Title: Translocase of outer mitochondrial membrane 70 (TOMM70) in Oryctolagus cuniculus [G1SF32]

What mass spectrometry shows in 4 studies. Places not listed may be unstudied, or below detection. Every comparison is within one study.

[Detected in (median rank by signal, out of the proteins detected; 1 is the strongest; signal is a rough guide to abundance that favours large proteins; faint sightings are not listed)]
heart left ventricle: no. 460 of 4300 (1 study)
liver: no. 460 of 800 (3 studies, 460 to 780)
liver (Oryctolagus cuniculus with Rabbit haemorrhagic disease virus): no. 680 of 1200 (1 study)